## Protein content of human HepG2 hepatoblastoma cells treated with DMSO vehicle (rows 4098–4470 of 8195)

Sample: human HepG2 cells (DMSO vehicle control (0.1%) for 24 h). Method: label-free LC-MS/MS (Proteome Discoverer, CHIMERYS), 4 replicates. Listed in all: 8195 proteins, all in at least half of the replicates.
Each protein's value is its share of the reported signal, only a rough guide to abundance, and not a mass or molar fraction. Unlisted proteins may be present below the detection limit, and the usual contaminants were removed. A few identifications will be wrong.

| Rank | Symbol | Share (ppm) |
| --- | --- | --- |
| 4098 | PREPL | 16 |
| 4099 | HAUS6 | 16 |
| 4100 | NECAP2 | 16 |
| 4101 | REPS1 | 16 |
| 4102 | RPIA | 16 |
| 4103 | NKAP | 16 |
| 4104 | KAT8 | 16 |
| 4105 | LIN7A | 16 |
| 4106 | TMEM63B | 16 |
| 4107 | KGD4 | 16 |
| 4108 | SLC7A1 | 16 |
| 4109 | PARP2 | 16 |
| 4110 | DPY30 | 16 |
| 4111 | ECE1 | 16 |
| 4112 | SFN | 16 |
| 4113 | NEXN | 16 |
| 4114 | UBE3C | 16 |
| 4115 | MT-CO1 | 16 |
| 4116 | MORF4L2 | 16 |
| 4117 | RIMOC1 | 16 |
| 4118 | TAOK1 | 16 |
| 4119 | LRRC41 | 16 |
| 4120 | PRKAA1 | 16 |
| 4121 | GINS4 | 16 |
| 4122 | MMTAG2 | 16 |
| 4123 | CENPB | 16 |
| 4124 | PHF14 | 15 |
| 4125 | DGKK | 15 |
| 4126 | ASCC2 | 15 |
| 4127 | LIG4 | 15 |
| 4128 | SLC38A1 | 15 |
| 4129 | SLU7 | 15 |
| 4130 | PIN1 | 15 |
| 4131 | COQ6 | 15 |
| 4132 | RAD18 | 15 |
| 4133 | TRIP13 | 15 |
| 4134 | USP48 | 15 |
| 4135 | RELCH | 15 |
| 4136 | MICOS13 | 15 |
| 4137 | PAAF1 | 15 |
| 4138 | PPP2R3A | 15 |
| 4139 | RACGAP1 | 15 |
| 4140 | SLC44A1 | 15 |
| 4141 | TGFBR1 | 15 |
| 4142 | GALNT10 | 15 |
| 4143 | CNNM4 | 15 |
| 4144 | SNX30 | 15 |
| 4145 | ARMC10 | 15 |
| 4146 | POLR2I | 15 |
| 4147 | PAXIP1 | 15 |
| 4148 | RICTOR | 15 |
| 4149 | NUB1 | 15 |
| 4150 | EPDR1 | 15 |
| 4151 | NIT1 | 15 |
| 4152 | NR3C1 | 15 |
| 4153 | VTI1A | 15 |
| 4154 | DCUN1D1 | 15 |
| 4155 | SLC2A9 | 15 |
| 4156 | RECQL5 | 15 |
| 4157 | MLH1 | 15 |
| 4158 | MYD88 | 15 |
| 4159 | GTPBP8 | 15 |
| 4160 | GTF2E2 | 15 |
| 4161 | MBD3 | 15 |
| 4162 | NRDE2 | 15 |
| 4163 | PITPNA | 15 |
| 4164 | MAP3K4 | 15 |
| 4165 | L1CAM | 15 |
| 4166 | GIPC2 | 15 |
| 4167 | PTPN14 | 15 |
| 4168 | ARHGAP12 | 15 |
| 4169 | BRD1 | 15 |
| 4170 | FN3KRP | 15 |
| 4171 | PRKCI | 15 |
| 4172 | IL13RA1 | 15 |
| 4173 | LACTB2 | 15 |
| 4174 | RTKN | 15 |
| 4175 | TDP2 | 15 |
| 4176 | MAEA | 15 |
| 4177 | CWF19L2 | 15 |
| 4178 | GPAT4 | 15 |
| 4179 | RINT1 | 15 |
| 4180 | CAST | 15 |
| 4181 | SLC35E1 | 15 |
| 4182 | CHPT1 | 15 |
| 4183 | GPN2 | 15 |
| 4184 | ABRAXAS2 | 15 |
| 4185 | IRGQ | 15 |
| 4186 | BOK | 15 |
| 4187 | TOX4 | 15 |
| 4188 | RAB9A | 15 |
| 4189 | DNTTIP1 | 15 |
| 4190 | GOLPH3L | 15 |
| 4191 | NT5E | 15 |
| 4192 | MAGI3 | 15 |
| 4193 | CTH | 15 |
| 4194 | IBTK | 15 |
| 4195 | BRD2 | 15 |
| 4196 | TMUB1 | 15 |
| 4197 | CHM | 15 |
| 4198 | CCNYL1 | 15 |
| 4199 | MPHOSPH8 | 15 |
| 4200 | BABAM1 | 15 |
| 4201 | STX8 | 15 |
| 4202 | SERPINE1 | 15 |
| 4203 | SAC3D1 | 15 |
| 4204 | OGA | 15 |
| 4205 | RGN | 15 |
| 4206 | TOM1L1 | 15 |
| 4207 | RSAD1 | 15 |
| 4208 | MED16 | 15 |
| 4209 | IREB2 | 15 |
| 4210 | GIT1 | 15 |
| 4211 | SCAP | 15 |
| 4212 | RSRC1 | 15 |
| 4213 | AAK1 | 15 |
| 4214 | RNF31 | 15 |
| 4215 | IGDCC3 | 15 |
| 4216 | CTDNEP1 | 15 |
| 4217 | PI4K2B | 15 |
| 4218 | KDM5B | 15 |
| 4219 | NUP58 | 15 |
| 4220 | SRPK2 | 15 |
| 4221 | HNF1A | 15 |
| 4222 | ZPR1 | 15 |
| 4223 | DGCR8 | 15 |
| 4224 | DQX1 | 15 |
| 4225 | FSAF1 | 15 |
| 4226 | CMC2 | 15 |
| 4227 | APH1A | 15 |
| 4228 | ABITRAM | 15 |
| 4229 | YTHDF2 | 15 |
| 4230 | DMTN | 15 |
| 4231 | LRRFIP2 | 14 |
| 4232 | ZNF106 | 14 |
| 4233 | LRRC8D | 14 |
| 4234 | FOXK1 | 14 |
| 4235 | SAAL1 | 14 |
| 4236 | DYNLT1 | 14 |
| 4237 | PUSL1 | 14 |
| 4238 | RAB2B | 14 |
| 4239 | GPC1 | 14 |
| 4240 | ARID4B | 14 |
| 4241 | NUDCD3 | 14 |
| 4242 | USP19 | 14 |
| 4243 | TBL1XR1 | 14 |
| 4244 | RNF14 | 14 |
| 4245 | CEP170 | 14 |
| 4246 | NTHL1 | 14 |
| 4247 | ATG5 | 14 |
| 4248 | TJAP1 | 14 |
| 4249 | SPAST | 14 |
| 4250 | PPT2 | 14 |
| 4251 | THAP11 | 14 |
| 4252 | HSBP1 | 14 |
| 4253 | FAM114A2 | 14 |
| 4254 | HERPUD1 | 14 |
| 4255 | HINT3 | 14 |
| 4256 | TARBP1 | 14 |
| 4257 | SMAP | 14 |
| 4258 | NGEF | 14 |
| 4259 | QRICH1 | 14 |
| 4260 | PTPN12 | 14 |
| 4261 | SYAP1 | 14 |
| 4262 | NOL12 | 14 |
| 4263 | ISYNA1 | 14 |
| 4264 | MACO1 | 14 |
| 4265 | DFFA | 14 |
| 4266 | PPP1R21 | 14 |
| 4267 | KANK2 | 14 |
| 4268 | GNG4 | 14 |
| 4269 | TRIR | 14 |
| 4270 | NFATC2 | 14 |
| 4271 | PQBP1 | 14 |
| 4272 | AVL9 | 14 |
| 4273 | PAFAH1B2 | 14 |
| 4274 | GIT2 | 14 |
| 4275 | CWC25 | 14 |
| 4276 | UCK2 | 14 |
| 4277 | ITSN1 | 14 |
| 4278 | RPE | 14 |
| 4279 | AGO1 | 14 |
| 4280 | CDCA2 | 14 |
| 4281 | EFR3A | 14 |
| 4282 | SMNDC1 | 14 |
| 4283 | CBLL1 | 14 |
| 4284 | USP16 | 14 |
| 4285 | ANKS1A | 14 |
| 4286 | FLAD1 | 14 |
| 4287 | LPCAT1 | 14 |
| 4288 | SLC20A2 | 14 |
| 4289 | ATOX1 | 14 |
| 4290 | PDK2 | 14 |
| 4291 | MRPL33 | 14 |
| 4292 | HEBP2 | 14 |
| 4293 | DUSP12 | 14 |
| 4294 | GABPA | 14 |
| 4295 | GOLM2 | 14 |
| 4296 | TRIOBP | 14 |
| 4297 | AK6 | 14 |
| 4298 | PGS1 | 14 |
| 4299 | FBLN1 | 14 |
| 4300 | SLC27A1 | 14 |
| 4301 | C1orf226 | 14 |
| 4302 | SNX8 | 14 |
| 4303 | TAF2 | 14 |
| 4304 | FAM210B | 14 |
| 4305 | ANKRD28 | 14 |
| 4306 | TUBB8 | 14 |
| 4307 | SPIN1 | 14 |
| 4308 | APOL1 | 14 |
| 4309 | ISG20L2 | 14 |
| 4310 | CIAO2B | 14 |
| 4311 | FLNC | 14 |
| 4312 | PIP4K2B | 14 |
| 4313 | TBC1D10B | 14 |
| 4314 | TTC14 | 14 |
| 4315 | ACTR10 | 14 |
| 4316 | EZH2 | 14 |
| 4317 | BMI1 | 14 |
| 4318 | GNL3L | 14 |
| 4319 | VPS54 | 14 |
| 4320 | NAA20 | 14 |
| 4321 | DNAAF10 | 14 |
| 4322 | RBCK1 | 14 |
| 4323 | DCTD | 14 |
| 4324 | AHCYL1 | 14 |
| 4325 | ARMH3 | 14 |
| 4326 | CHPF | 14 |
| 4327 | XIAP | 14 |
| 4328 | UPRT | 14 |
| 4329 | MRPL32 | 14 |
| 4330 | MED4 | 13 |
| 4331 | ENDOG | 13 |
| 4332 | NFKB2 | 13 |
| 4333 | CCDC80 | 13 |
| 4334 | GTF2E1 | 13 |
| 4335 | RABGEF1 | 13 |
| 4336 | MYC | 13 |
| 4337 | PCF11 | 13 |
| 4338 | TPRN | 13 |
| 4339 | MRPL42 | 13 |
| 4340 | PDE3B | 13 |
| 4341 | RNF170 | 13 |
| 4342 | PPM1A | 13 |
| 4343 | COQ7 | 13 |
| 4344 | H2AC21 | 13 |
| 4345 | RXRA | 13 |
| 4346 | PLEKHA6 | 13 |
| 4347 | FAM171A1 | 13 |
| 4348 | TAF1 | 13 |
| 4349 | TMEM106B | 13 |
| 4350 | TRMT2A | 13 |
| 4351 | TAOK3 | 13 |
| 4352 | ASCC1 | 13 |
| 4353 | SPAG5 | 13 |
| 4354 | SOS1 | 13 |
| 4355 | METTL8 | 13 |
| 4356 | PEX13 | 13 |
| 4357 | SACS | 13 |
| 4358 | RAB29 | 13 |
| 4359 | LRP6 | 13 |
| 4360 | IFNGR1 | 13 |
| 4361 | FCF1 | 13 |
| 4362 | FGL1 | 13 |
| 4363 | SMG6 | 13 |
| 4364 | EXOC6B | 13 |
| 4365 | COL6A1 | 13 |
| 4366 | STX17 | 13 |
| 4367 | SLC12A9 | 13 |
| 4368 | SS18L2 | 13 |
| 4369 | RHPN2 | 13 |
| 4370 | BACC1 | 13 |
| 4371 | STRN4 | 13 |
| 4372 | ABCC6 | 13 |
| 4373 | EAPP | 13 |
| 4374 | CABIN1 | 13 |
| 4375 | PCIF1 | 13 |
| 4376 | PPP6R1 | 13 |
| 4377 | COMMD3 | 13 |
| 4378 | EIF2AK4 | 13 |
| 4379 | RAB11FIP1 | 13 |
| 4380 | CUSTOS | 13 |
| 4381 | HMCES | 13 |
| 4382 | PPP2R5E | 13 |
| 4383 | DDC | 13 |
| 4384 | NGLY1 | 13 |
| 4385 | CISD3 | 13 |
| 4386 | AVEN | 13 |
| 4387 | DCAF7 | 13 |
| 4388 | WDR4 | 13 |
| 4389 | CD276 | 13 |
| 4390 | HMBS | 13 |
| 4391 | NT5C | 13 |
| 4392 | RABEP1 | 13 |
| 4393 | VPS72 | 13 |
| 4394 | TNFRSF10B | 13 |
| 4395 | MNAT1 | 13 |
| 4396 | MPP1 | 13 |
| 4397 | CREB1 | 13 |
| 4398 | HPCAL1 | 13 |
| 4399 | UBXN1 | 13 |
| 4400 | CASP8AP2 | 13 |
| 4401 | PPP6C | 13 |
| 4402 | ACYP2 | 13 |
| 4403 | CDC42EP1 | 13 |
| 4404 | ATP4A | 13 |
| 4405 | UNC13D | 13 |
| 4406 | STX6 | 13 |
| 4407 | PUS10 | 13 |
| 4408 | CAVIN2 | 13 |
| 4409 | WWP2 | 13 |
| 4410 | MTARC1 | 13 |
| 4411 | TAGLN2 | 13 |
| 4412 | CCNH | 13 |
| 4413 | SSU72 | 13 |
| 4414 | STK24 | 13 |
| 4415 | STIM2 | 13 |
| 4416 | BUB1B | 13 |
| 4417 | GDE1 | 13 |
| 4418 | TIMELESS | 13 |
| 4419 | FBXO7 | 13 |
| 4420 | CLK3 | 13 |
| 4421 | TPD52 | 13 |
| 4422 | CEP250 | 13 |
| 4423 | BCL2L13 | 13 |
| 4424 | USE1 | 13 |
| 4425 | HMMR | 13 |
| 4426 | CCNB1 | 13 |
| 4427 | TXNDC9 | 13 |
| 4428 | DCBLD1 | 13 |
| 4429 | ACTL8 | 13 |
| 4430 | RMND5A | 13 |
| 4431 | C11orf68 | 13 |
| 4432 | YEATS4 | 13 |
| 4433 | RPUSD2 | 13 |
| 4434 | ZCCHC9 | 13 |
| 4435 | SYS1 | 13 |
| 4436 | TMPPE | 13 |
| 4437 | PEX5 | 13 |
| 4438 | ZFC3H1 | 13 |
| 4439 | STXBP6 | 13 |
| 4440 | KANSL3 | 13 |
| 4441 | ENSA | 13 |
| 4442 | ATG3 | 13 |
| 4443 | DHDDS | 13 |
| 4444 | AARSD1 | 13 |
| 4445 | MICU1 | 13 |
| 4446 | CNEP1R1 | 13 |
| 4447 | CCDC25 | 12 |
| 4448 | JPT1 | 12 |
| 4449 | RAB5IF | 12 |
| 4450 | EXT2 | 12 |
| 4451 | TXLNG | 12 |
| 4452 | ORC1 | 12 |
| 4453 | PLEKHA5 | 12 |
| 4454 | ELOVL5 | 12 |
| 4455 | FST | 12 |
| 4456 | MTG2 | 12 |
| 4457 | BDH2 | 12 |
| 4458 | EEPD1 | 12 |
| 4459 | CNPY4 | 12 |
| 4460 | CDK7 | 12 |
| 4461 | RABAC1 | 12 |
| 4462 | POLA2 | 12 |
| 4463 | ENO3 | 12 |
| 4464 | ARB2A | 12 |
| 4465 | SH3KBP1 | 12 |
| 4466 | RAB22A | 12 |
| 4467 | CCDC127 | 12 |
| 4468 | RETREG2 | 12 |
| 4469 | BTN2A1 | 12 |
| 4470 | RANBP10 | 12 |